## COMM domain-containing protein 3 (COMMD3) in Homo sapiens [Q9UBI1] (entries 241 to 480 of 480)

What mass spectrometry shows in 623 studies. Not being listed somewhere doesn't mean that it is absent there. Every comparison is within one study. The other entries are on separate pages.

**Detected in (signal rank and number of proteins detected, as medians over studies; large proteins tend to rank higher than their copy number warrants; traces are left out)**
• 1BR3-hTERT cells | rank 3300 of 7400 (1 study)
• left atrium | rank 2800 of 5300 (1 study)
• prostate cancer cells | rank 3800 of 9600 (1 study)
• HPAC cells | rank 3000 of 6100 (1 study)
• KMS-34 cells | rank 2700 of 4700 (1 study)
• OV81.2 cells | rank 3300 of 7200 (1 study)
• left ventricle | rank 2900 of 5600 (4 studies, 2600 to 3100)
• bile duct | rank 2700 of 4600 (1 study)
• brain microvascular endothelial cells | rank 2700 of 4900 (5 studies, 2300 to 3200)
• D283 Med cells | rank 3800 of 9600 (1 study)
• lung adenocarcinoma cells | rank 3300 of 7100 (2 studies, 3100 to 3500)
• interventricular septum | rank 2900 of 5400 (1 study)
• myoblasts | rank 2300 of 3400 (1 study)
• BT40 cells | rank 2700 of 4600 (1 study)
• pelvis bone marrow | rank 2900 of 5500 (1 study)
• keratinocytes | rank 2600 of 4100 (2 studies, 2300 to 2800)
• SW48 cells | rank 2300 of 3400 (1 study)
• ovarian tumor | rank 3500 of 7700 (2 studies, 3100 to 3900)
• MKL-1 cells (Homo sapiens with Merkel cell polyomavirus) | rank 2500 of 3900 (1 study)
• HEK293 Flp-In cells | rank 3700 of 8400 (1 study)
• MelJuSo cells | rank 3300 of 6700 (1 study)
• HAP1 cells | rank 3400 of 7100 (7 studies, 2800 to 4800)
• high-grade glioma | rank 2700 of 4600 (1 study)
• neural stem cells | rank 3700 of 8400 (2 studies, 3400 to 4000)
• Huh7 xenograft tumor (Homo sapiens with Mus musculus) | rank 2700 of 4400 (1 study)
• right atrium | rank 2900 of 5200 (2 studies, 2700 to 3200)
• induced regulatory T cells | rank 2400 of 3500 (1 study)
• stratum corneum | rank 2400 of 3500 (1 study)
• gingival fibroblasts (Homo sapiens with Human alphaherpesvirus 1) | rank 2900 of 5200 (1 study)
• induced hepatocytes | rank 3100 of 5900 (1 study)
• hepatocytes | rank 2800 of 4800 (2 studies, 2200 to 3400)
• AML cells | rank 3100 of 6000 (3 studies, 3000 to 3700)
• ACHN cells | rank 2400 of 3400 (1 study)
• synovial membrane | rank 3400 of 7000 (1 study)
• Mast97 cells | rank 3800 of 8700 (1 study)
• 293T cells | rank 3600 of 7600 (1 study)
• MRC-5 cells | rank 3100 of 5900 (1 study)
• choroid plexus organoids | rank 3300 of 6300 (1 study)
• LS174T cells | rank 2400 of 3500 (1 study)
• granulosa cells | rank 3100 of 5700 (1 study)
• mesenchymal stem cells | rank 3000 of 5100 (4 studies, 1600 to 3600)
• HPNE cells | rank 2900 of 4900 (1 study)
• A549 cells (Homo sapiens with Influenza A virus) | rank 3900 of 8600 (3 studies, 1900 to 5800)
• H460 cells | rank 3400 of 6500 (1 study)
• HCT116 cells | rank 3300 of 6400 (18 studies, middle half 3000 to 3900)
• iPSC-derived midbrain progenitor cells | rank 3400 of 6700 (1 study)
• A375 cells | rank 3200 of 5900 (6 studies, 2000 to 4900)
• OECM-1 cells | rank 3400 of 6700 (1 study)
• SH-SY5Y cells | rank 3700 of 7500 (11 studies, middle half 3200 to 4000)
• cardiac fibroblasts | rank 2700 of 3900 (1 study)
• MRC-5 cells (Homo sapiens with Simian adenovirus Y25 with Severe acute respiratory syndrome coronavirus 2) | rank 3300 of 5900 (1 study)
• HK-2 cells (Homo sapiens with Severe acute respiratory syndrome coronavirus 2) | rank 2800 of 4300 (1 study)
• Ishikawa cells | rank 2700 of 3900 (1 study)
• HepG2 cells | rank 3700 of 7500 (10 studies, middle half 3400 to 4200)
• temporal lobe | rank 2600 of 3800 (1 study)
• umbilical vein endothelial cells | rank 3300 of 5900 (3 studies, 290 to 3700)
• 293T cells (Homo sapiens with Severe acute respiratory syndrome coronavirus 2) | rank 3700 of 7600 (1 study)
• CD34+ hematopoietic stem/progenitor cells | rank 3600 of 7000 (1 study)
• SW620 cells | rank 3800 of 7900 (1 study)
• A2780 cells | rank 3700 of 7600 (2 studies, 3500 to 4000)
• enteroids | rank 3400 of 6300 (1 study)
• urothelial tumoroids | rank 2700 of 3800 (1 study)
• LP-1 cells | rank 3900 of 8100 (1 study)
• THP-1 cells | rank 3000 of 4800 (8 studies, middle half 2600 to 3500)
• T-REx-293 cells | rank 3600 of 7100 (2 studies, 2300 to 4900)
• KCNR cells | rank 4000 of 8700 (1 study)
• kidney tubulointerstitium | rank 3600 of 6800 (1 study)
• OCI-AML3 cells | rank 2900 of 4300 (1 study)
• myocardium | rank 3400 of 6000 (1 study)
• tonsil | rank 3100 of 5000 (1 study)
• MCF10A cells | rank 3700 of 7300 (4 studies, 2500 to 4100)
• lung | rank 3700 of 7300 (4 studies, 1200 to 6500)
• HFFF-TERT fibroblasts | rank 3600 of 6900 (2 studies, 3000 to 4300)
• K562 cells | rank 3600 of 6500 (14 studies, middle half 2800 to 3900)
• adrenal gland | rank 3500 of 6300 (3 studies, 1600 to 3800)
• tumor pericytes | rank 3300 of 5600 (1 study)
• HaCaT cells | rank 4000 of 8400 (3 studies, 3000 to 5700)
• IMR-90 cells | rank 3800 of 7500 (1 study)
• TEX cells | rank 3600 of 6800 (1 study)
• DU145 cells | rank 3500 of 6200 (2 studies, 3300 to 3700)
• valve interstitial cells | rank 3900 of 7600 (1 study)
• jejunal enterocytes | rank 3500 of 6200 (1 study)
• LPS141 cells | rank 3600 of 6600 (1 study)
• trophoblast stem cells | rank 3200 of 5200 (2 studies, 2800 to 3700)
• HFFF-TERT fibroblasts (Homo sapiens with Vaccinia virus) | rank 3700 of 6900 (2 studies, 3100 to 4300)
• A-498 cells | rank 3900 of 7400 (1 study)
• LNCaP cells | rank 3600 of 6300 (5 studies, 2400 to 4000)
• transplanted colon organoids | rank 3100 of 4700 (1 study)
• pancreas | rank 3600 of 6300 (2 studies, 3000 to 4200)
• THP-1 macrophages | rank 3300 of 5200 (4 studies, 2900 to 3900)
• AsPC-1 cells | rank 3700 of 6700 (1 study)
• Huh7 cells (Homo sapiens with Severe acute respiratory syndrome coronavirus 2) | rank 3900 of 7600 (1 study)
• cerebral cortex | rank 3400 of 5500 (2 studies, 3000 to 3800)
• SW480 cells | rank 4000 of 7900 (5 studies, 2300 to 5600)
• HEK293 cells | rank 3800 of 7100 (22 studies, middle half 2800 to 4700)
• Capan-2 cells | rank 3200 of 4900 (1 study)
• A375R cells | rank 3400 of 5600 (1 study)
• PEO1 cells | rank 3600 of 6300 (1 study)
• BT-474 cells | rank 3600 of 6100 (3 studies, 2700 to 4000)
• hippocampus | rank 3200 of 4800 (1 study)
• NCI-H2030 cells | rank 3400 of 5600 (2 studies, 3400 to 3500)
• pancreatic cancer cells | rank 3900 of 7000 (2 studies, 3800 to 4000)
• 22Rv1 cells | rank 3700 of 6300 (4 studies, 1700 to 4500)
• AC16 cells | rank 3700 of 6500 (2 studies, 3400 to 4100)
• CD4+ T cells | rank 4100 of 7700 (2 studies, 3000 to 5200)
• Calu-3 cells (Homo sapiens with Severe acute respiratory syndrome coronavirus 2) | rank 4000 of 7400 (3 studies, 1800 to 4100)
• HFF-1 cells | rank 3400 of 5400 (3 studies, 1800 to 4100)
• A549 cells (Homo sapiens with Human adenovirus C serotype 5) | rank 3500 of 5600 (1 study)
• HFFF-TERT fibroblasts (Homo sapiens with Human betaherpesvirus 5) | rank 3900 of 7000 (2 studies, 3700 to 4100)
• cortical organoids | rank 3500 of 5400 (2 studies, 3000 to 4000)
• bronchial epithelial cells | rank 3500 of 5500 (1 study)
• iPSC-derived cardiac cells | rank 3900 of 6800 (1 study)
• SK-MEL-2 cells | rank 4200 of 8000 (1 study)
• LNCaP AI cells | rank 3900 of 6700 (1 study)
• Panc 10.05 cells | rank 3500 of 5500 (1 study)
• astrocytes (Homo sapiens with Severe acute respiratory syndrome coronavirus 2) | rank 3600 of 5600 (1 study)
• HFFF2 cells | rank 3900 of 6700 (1 study)
• TT cells | rank 4300 of 8100 (1 study)
• substantia nigra | rank 3500 of 5200 (1 study)
• intestinal organoid monolayers (Homo sapiens with microbial community) | rank 3800 of 6300 (1 study)
• WM239A cells | rank 4100 of 7200 (1 study)
• synovial fibroblasts | rank 3700 of 6000 (1 study)
• LX-2 cells | rank 4100 of 7300 (2 studies, 3900 to 4400)
• iPSC-derived neuronal cells | rank 4200 of 7600 (1 study)
• MIA PaCa-2 cells | rank 3700 of 5700 (2 studies, 3200 to 4100)
• DKFZ-BT66 cells | rank 3700 of 5700 (1 study)
• colorectal tumor | rank 4900 of 10000 (1 study)
• skin tumor | rank 3900 of 6500 (1 study)
• ovarian clear cell carcinoma cells | rank 3800 of 6100 (1 study)
• HFFF2 cells (Homo sapiens with Human betaherpesvirus 5) | rank 4000 of 6800 (1 study)
• iPSC-derived neural cells | rank 4500 of 8300 (1 study)
• Huh7 cells (Homo sapiens with MERS coronavirus) | rank 4100 of 6900 (1 study)
• LM3 cells | rank 3600 of 5300 (1 study)
• liver spheroids | rank 3800 of 5900 (1 study)
• MEG-01 cells | rank 4200 of 7300 (2 studies, 3800 to 4600)
• bronchial epithelial cells (Homo sapiens with Severe acute respiratory syndrome-related coronavirus) | rank 3700 of 5400 (1 study)
• bone marrow mesenchymal stromal cells | rank 3800 of 5800 (1 study)
• astrocytes | rank 3800 of 5600 (1 study)
• H441 cells | rank 4400 of 7700 (2 studies, 4300 to 4600)
• OVCAR-3 cells | rank 4700 of 8700 (2 studies, 4600 to 4800)
• SD-1 cells | rank 3800 of 5700 (1 study)
• Flp-In T-REx 293 cells | rank 4600 of 8300 (1 study)
• gastric cancer cell lines | rank 4400 of 7500 (1 study)
• prefrontal cortex | rank 4700 of 8500 (1 study)
• BJ-5ta cells | rank 4100 of 6400 (1 study)
• NCI-H292 cells | rank 4000 of 6000 (1 study)
• placenta barrier model | rank 4300 of 7000 (1 study)
• NCI-H1975 cells | rank 4600 of 7900 (1 study)
• EA.hy926 cells | rank 4600 of 7900 (2 studies, 4400 to 4800)
• U937 cells | rank 4200 of 6400 (3 studies, 610 to 5000)
• SKOV3-IP1 cells | rank 4100 of 6300 (1 study)
• astrocytes (Homo sapiens with Human immunodeficiency virus 1 with Severe acute respiratory syndrome coronavirus 2) | rank 3900 of 5600 (1 study)
• BT-549 cells | rank 4400 of 7000 (1 study)
• patient-derived tumoroids | rank 4300 of 6600 (1 study)
• Huh7 cells (Homo sapiens with SARS coronavirus) | rank 4300 of 6500 (1 study)
• SW1463 cells | rank 4900 of 8600 (1 study)
• cancer-associated fibroblasts | rank 4200 of 6400 (1 study)
• KYSE-270 cells | rank 4900 of 8300 (1 study)
• U1 cells (Homo sapiens with Human immunodeficiency virus 1) | rank 4400 of 6400 (1 study)
• cancer cell lines | rank 4500 of 6600 (1 study)
• glioma stem cells | rank 5200 of 8500 (2 studies, 4800 to 5500)
• Merkel cell carcinoma xenograft tumor (Homo sapiens with Mus musculus) | rank 5800 of 11000 (1 study)
• SU.86.86 cells | rank 5000 of 7900 (1 study)
• mesangial cells | rank 4700 of 6800 (1 study)
• QBI-293 cells | rank 4800 of 7000 (1 study)
• liver sinusoidal endothelial cells | rank 4700 of 6800 (1 study)
• iPSC-derived neurons | rank 4800 of 6900 (3 studies, 3800 to 4900)
• SW1990 cells | rank 4800 of 7000 (1 study)
• fibroblasts (Homo sapiens with Murine respirovirus) | rank 5100 of 7300 (1 study)
• iPSC-derived retinal pigment epithelium | rank 5200 of 7600 (1 study)
• cultured cancer cells | rank 5800 of 8300 (1 study)

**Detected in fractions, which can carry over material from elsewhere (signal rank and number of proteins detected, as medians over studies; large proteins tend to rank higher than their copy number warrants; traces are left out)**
• glioblastoma cells, mitochondria-associated membranes | rank 1100 of 7500 (1 study)
• ARPE-19 cells, late endosomes | rank 710 of 2400 (1 study)
• LNCaP cells, extracellular vesicles | rank 1100 of 3800 (1 study)
• A549 cells, late endosomes (Homo sapiens with Influenza A virus) | rank 2100 of 7200 (1 study)

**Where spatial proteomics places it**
• cytosol | NCI-H2009 cells, HEK293 cells, A549 cells
• endoplasmic reticulum/sarcoplasmic reticulum (UniProt gives cytoplasm and nucleus) | iPSC-CMs

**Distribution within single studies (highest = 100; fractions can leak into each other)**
• haematopoietic and lymphoid cancer cell lines 100, thyroid cancer cells 80, kidney cancer cell lines 69, autonomic ganglia cancer cell lines 68, down to biliary tract cancer cell lines 36
• HCC1599 cells 100, HCC1937 cells 97, BT-549 cells 61, MDA-MB-231 cells 61, down to SUM185PE cells 55
• COR-L24 cells 100, TT cells 43, KYSE-270 cells 27, SU.86.86 cells 23
• Huh7 cells 100, HLE cells 94, SNU-387 cells 87, HLF cells 80, down to HepG2 cells 34
• LPS141 cells 100, SK-MEL-147 cells 98, MCF7 cells 95, A431 cells 93, down to NCI-H1975 cells 42
• PANC-1 cells 100, HPAC cells 95, AsPC-1 cells 65, Panc 10.05 cells 60, down to SW1990 cells 28
• Huh7 cells 100, HLE cells 93, SNU-387 cells 86, HLF cells 79, down to HepG2 cells 34
• fractions of neural stem cells: cytosol 100, whole 79, nucleus 20

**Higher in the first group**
• 24 h after induction vs uninduced, both DMSO vehicle [chromatin fraction of human BLaER1 cells]: 2x (n=3)
• hESC-macrophage engraftment vs no macrophages, day 3 [engineered cardiac microtissues from human embryonic stem cell-derived cardiomyocytes and fibroblasts]: 1.5x (n=7)
• day 25 vs day 0 of differentiation [human cerebral organoids derived from stem cells]: 1.7x (n=4)
• day 43 vs day 0 of differentiation [human cerebral organoids derived from stem cells]: 1.6x (n=4)
• day 70 vs day 0 of differentiation [human cerebral organoids derived from stem cells]: 1.6x (n=4)
• day 120 vs day 0 of differentiation [human cerebral organoids derived from stem cells]: 1.6x (n=4)
• cortical organoids (IDMA medium) vs undifferentiated iPSCs [10-week cortical organoids differentiated from human induced pluripotent stem cells vs human induced pluripotent stem cells (UCLiOO017-A-1 line)]: quantified only in IDMA organoid (n=3)
• cortical organoids (BrainPhys medium) vs undifferentiated iPSCs [10-week cortical organoids differentiated from human induced pluripotent stem cells vs human induced pluripotent stem cells (UCLiOO017-A-1 line)]: quantified only in BrainPhys organoid (n=3)
• induced hepatocytes vs iPSCs, both control [induced hepatocytes differentiated from human iPSCs in culture vs human induced pluripotent stem cells]: quantified only in iHep control (n=5)
• Ngn2-induced neurons (18 days) vs hiPSCs [human hiPSC-derived Ngn2-induced neurons vs human hiPSCs]: 27x (n=2)
• day 1 vs day 0 of neuronal differentiation [H9 human embryonic stem cells differentiating into induced neurons by NGN2 induction]: 1.9x (n=2)
• day 2 vs day 0 of neuronal differentiation [H9 human embryonic stem cells differentiating into induced neurons by NGN2 induction]: 3.7x (n=2)
• day 4 vs day 0 of neuronal differentiation [H9 human embryonic stem cells differentiating into induced neurons by NGN2 induction]: 6x (n=2)
• day 6 vs day 0 of neuronal differentiation [H9 human embryonic stem cells differentiating into induced neurons by NGN2 induction]: 6.2x (n=2); this study has 3 more such comparisons
• 9 days of differentiation vs undifferentiated iPSCs [human iPSC-derived NGN2-induced glial-free excitatory neurons (igNeurons) differentiated from iPSCs]: 6.6x (n=3)
• day 40 neurons vs undifferentiated iPSCs [human iPSC-derived NGN2-induced glial-free excitatory neurons (igNeurons) differentiated from iPSCs]: 5.2x (n=3)
• day 7 of neuronal induction vs undifferentiated iPSCs [human iPSC-derived cells carrying doxycycline-inducible NGN2, cultured feeder-free]: 8x (n=3)
• day 14 of neuronal induction vs undifferentiated iPSCs [human iPSC-derived cells carrying doxycycline-inducible NGN2, cultured feeder-free]: 8.2x (n=3)
• day 60 vs day 5 of maturation, wild type [human iPSC-derived cardiomyocytes]: 2.2x (n=3)
• iPSC-derived endothelial cells (day 21) vs undifferentiated iPSCs [human iPSC-derived endothelial cells vs human induced pluripotent stem cells]: 9.3x (n=3)
• day 4 of differentiation vs day 0 iPSCs [human Ff-I01 iPSCs differentiated into hepatocyte-like cells in 2D culture]: 2.1x (n=2)
• day 9 of differentiation vs day 0 iPSCs [human Ff-I01 iPSCs differentiated into hepatocyte-like cells in 2D culture]: 2.5x (n=3)
• day 11 of differentiation vs day 0 iPSCs [human Ff-I01 iPSCs differentiated into hepatocyte-like cells in 2D culture]: 2.3x (n=3)
• day 13 of differentiation vs day 0 iPSCs [human Ff-I01 iPSCs differentiated into hepatocyte-like cells in 2D culture]: 2.4x (n=3)
• day 21 of differentiation vs day 0 iPSCs [human Ff-I01 iPSCs differentiated into hepatocyte-like cells in 2D culture]: 3.6x (n=3)
• imatinib-resistant ImR vs parental K562, both drug-free [human K562 chronic myeloid leukemia cells and their imatinib-resistant derivative ImR]: 2.5x (n=4)
• STAU1 knockdown vs control [human RD embryonal rhabdomyosarcoma cells]: 2.4x (n=3)
• day 8 vs day 0 of neuronal induction, 3D culture [human ReNcell neural stem cells differentiated into neurons]: 1.4x (n=2)
• day 18 vs day 0 of neuronal induction, 3D culture [human ReNcell neural stem cells differentiated into neurons]: 1.4x (n=2)

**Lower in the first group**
• PR8 wild-type influenza A virus infection vs mock [human A549 cells]: 1.6x (n=6)
• 120 days of differentiation vs undifferentiated stem cells [human neocortex-derived neuroepithelial stem cell cultures]: 1.5x (n=2)
• Alzheimer's disease (Braak 4-6) vs non-demented controls (Braak 0-3) [frontal cortex tissue homogenates from human donors]: 1.7x (n=30)
• cerebral amyloid angiopathy vs non-demented controls (Braak 0-3) [frontal cortex tissue homogenates from human donors]: 2.2x (n=5)
• Orf9b expression vs mock, in TOM70 knockdown cells [human HEK293 cells grown on glucose medium]: quantified only in TOM70 KD mock (n=4)
• HCMV infection (48 h) vs mock, in wild-type cells [human HFF-1 foreskin fibroblasts]: 1.6x (n=4)
• iPSC 201B7 vs parental dermal fibroblasts [human induced pluripotent stem cells 201B7 vs human dermal fibroblasts HDF1388 in culture]: 12x (n=3)
• differentiation day 3 (72 h) vs proliferating myoblasts (day -1) [immortalized human KM155C25 skeletal muscle satellite cells]: 1.3x (n=3)
• differentiation day 4 (96 h) vs proliferating myoblasts (day -1) [immortalized human KM155C25 skeletal muscle satellite cells]: 1.4x (n=3)
• LNCaP prostate cancer cells vs benign RWPE-1 cells, both in MEM [human LNCaP prostate cancer cells vs human RWPE-1 benign prostate epithelial cells]: 1.6x (n=3)
• tamoxifen-resistant (TAMR) vs parental, both serum-starved and unstimulated [human MCF7 breast cancer cells]: 1.5x (n=3)
• PC3 prostate cancer cells vs benign RWPE-1 cells, both in MEM [human PC3 prostate cancer cells vs human RWPE-1 benign prostate epithelial cells]: 1.6x (n=3)
• retinoic acid (7 days) vs vehicle [human SH-SY5Y neuroblastoma cells]: quantified only in vehicle 7 d (n=3)
• retinoic acid in 10% FBS for 6 days vs undifferentiated [human SH-SY5Y neuroblastoma cells]: 1.8x (n=3)
• retinoic acid then retinoic acid plus TPA in 10% FBS for 6 days vs undifferentiated [human SH-SY5Y neuroblastoma cells]: 1.5x (n=3)
• 2 days after wounding vs 1 day after wounding [full-thickness skin biopsies from leg wounds of healthy older adults]: 1.7x (n=14)

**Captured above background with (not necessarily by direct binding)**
• RAF1 catalytic domain-TurboID vs GFP-TurboID, both in full medium [streptavidin pull-downs of biotinylated proteins from human cells with doxycycline-inducible TurboID fusions]: 2x (n=3)
• PSMC2-BirA* pull-down vs BirA* alone [streptavidin pull-downs from human HEK293T (Flp-In T-REx 293) cells with tetracycline-induced expression of the biotin ligase BirA*, grown with biotin]: 6.4x (n=4)
• LCA5 pull-down vs RAF1 control pull-down, in TTC30A/B double knockout cells [Strep/FLAG-tag pull-downs from human HEK293T cells]: quantified only in double-KO LCA5 (n=4)
• IFT88 pull-down vs RAF1 control pull-down, in TTC30A/B double knockout cells [Strep/FLAG-tag pull-downs from human HEK293T cells]: quantified only in double-KO IFT88 (n=4)
• wild-type SNX17 C-terminal peptide pull-down vs L470G mutant peptide pull-down [anti-streptavidin peptide pull-downs from human HEK293T cell lysate]: 10x (n=3)
• StcE E447D pull-down vs unenriched lysate [StcE E447D mucin pull-downs from human K562 leukemia cell lysate vs human K562 leukemia cell lysate]: 7.2x (n=3)

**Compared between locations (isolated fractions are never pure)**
• HepG2 cells vs PH5CH hepatocytes [Homo sapiens]: 1.8x lower (n=3)
• nucleus vs whole cell input [human neural stem cells]: 3.5x lower (n=4)
• nucleus vs cytosol [human neural stem cells]: 4.7x lower (n=4)
• PC3 vs 22RV1 cells, both vehicle controls in full medium [Homo sapiens]: 3.2x lower (n=2)